**Bacteroides thetaiotaomicron 2-succinyl-5-enolpyruvyl-6-hydroxy-3-cyclohexene-1-carboxylate synthase (menD)**

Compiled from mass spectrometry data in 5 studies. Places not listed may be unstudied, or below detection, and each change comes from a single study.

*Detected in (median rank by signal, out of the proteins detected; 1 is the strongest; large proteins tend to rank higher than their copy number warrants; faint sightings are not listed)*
- cultured cells | no. 720 of 1900 (4 studies, 380 to 880)
- cultured cells (Bacteroides thetaiotaomicron with Agathobacter rectalis) | no. 990 of 2000 (1 study)

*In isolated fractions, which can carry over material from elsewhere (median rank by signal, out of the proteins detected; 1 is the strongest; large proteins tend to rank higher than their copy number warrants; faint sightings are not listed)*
- cultured cells, membranes | no. 850 of 3200 (1 study)

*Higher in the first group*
- BT1221 (G6PDH) deletion vs wild type — whole cells of Bacteroides thetaiotaomicron VPI-5482 — 1.8x (n=6)
- rokA (glucokinase) deletion vs wild type — whole cells of Bacteroides thetaiotaomicron VPI-5482 — 1.5x (n=5)